# Sus scrofa TBC1D10A TBC1 domain family member 10A

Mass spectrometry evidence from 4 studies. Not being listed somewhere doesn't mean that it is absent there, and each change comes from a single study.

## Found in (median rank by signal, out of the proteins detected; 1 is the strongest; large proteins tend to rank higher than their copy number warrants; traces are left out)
- jejunum	rank 1800 of 3500 (1 study)
- proximal colon	rank 1900 of 3500 (1 study)
- stomach fundus	rank 1600 of 2400 (1 study)
- stomach pylorus	rank 1900 of 3000 (1 study)
- duodenum	rank 2300 of 3500 (1 study)
- liver	rank 3000 of 5600 (1 study)
- cecum	rank 2400 of 3500 (1 study)
- pancreatic ductal organoids	rank 4300 of 8300 (1 study)
- lung	rank 3900 of 6100 (1 study)